Bacillus subtilis fadH (Probable 2,4-dienoyl-CoA reductase [(2E)-enoyl-CoA-producing])

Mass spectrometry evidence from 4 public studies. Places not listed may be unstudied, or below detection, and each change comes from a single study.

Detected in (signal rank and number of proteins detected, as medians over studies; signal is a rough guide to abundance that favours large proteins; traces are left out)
spores and germinating cells [no. 780 of 1500 (1 study)]
cultured cells [no. 910 of 1700 (2 studies, 640 to 1200)]
pellicle biofilm [no. 1200 of 2500 (1 study)]

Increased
Bacillus subtilis 168 cells grown in LB; transition phase vs late exponential phase, wild type: 4.3x (n=4)
pellicle biofilm of Bacillus subtilis NCIB 3610; 20 h vs 8 h of biofilm growth: 2.5x (n=3)
pellicle biofilm of Bacillus subtilis NCIB 3610; 32 h vs 8 h of biofilm growth: 6x (n=3)